# Kinesin-like protein KIF3C (Kif3c) in Rattus norvegicus

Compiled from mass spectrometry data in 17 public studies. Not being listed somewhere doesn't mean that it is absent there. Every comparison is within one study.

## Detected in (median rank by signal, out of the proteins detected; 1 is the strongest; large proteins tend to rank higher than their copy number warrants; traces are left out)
testis  no. 1100 of 2900 (2 studies, 1000 to 1100)
spinal cord  no. 1500 of 4900 (3 studies, 1300 to 4100)
lateral septum  no. 1400 of 3800 (1 study)
hippocampus  no. 3000 of 8000 (3 studies, 2400 to 3900)
cerebellar white matter  no. 2400 of 4900 (1 study)
brain  no. 1900 of 2800 (3 studies, 1700 to 5100)
INS-1 832/13 cells  no. 2100 of 3200 (1 study)
cerebellum molecular layer  no. 2700 of 5100 (1 study)
cardiomyocytes  no. 3400 of 5500 (1 study)
neurointermediate lobe of pituitary  no. 4700 of 7800 (1 study)

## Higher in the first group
3 days of differentiation vs undifferentiated myoblasts, in membrane-enriched fraction of rat L6 myoblast cell line differentiated into myotubes: 1.4-fold (n=3)
7-day myotubes vs undifferentiated myoblasts, in membrane-enriched fraction of rat L6 myoblast cell line differentiated into myotubes: 1.5-fold (n=3)
Tbx18 transduction vs GFP transduction, in neonatal rat ventricular myocytes in culture: 2-fold (n=5)

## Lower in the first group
thapsigargin 200 nM (24 h) vs untreated, in rat INS-1E insulinoma cells: 1.5-fold (n=2)

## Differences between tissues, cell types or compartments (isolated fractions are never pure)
testis vs liver, both fresh frozen, in Rattus norvegicus: quantified only in testis frozen (n=4)